## Sus scrofa Guided entry of tail-anchored proteins factor 4 (GET4)

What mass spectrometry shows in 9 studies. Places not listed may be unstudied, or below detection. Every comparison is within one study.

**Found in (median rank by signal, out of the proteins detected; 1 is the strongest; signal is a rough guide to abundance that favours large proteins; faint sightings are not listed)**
* skeletal muscle: #1700 of 3000 (1 study)
* stomach fundus: #1600 of 2400 (1 study)
* pancreatic ductal organoids: #3200 of 8300 (1 study)
* anterior pituitary cells: #3200 of 6400 (1 study)
* caudate nucleus: #2900 of 5100 (1 study)
* endometrium: #3000 of 5100 (1 study)
* liver: #3300 of 5600 (1 study)
* pancreas: #3700 of 6500 (2 studies, 2900 to 4400)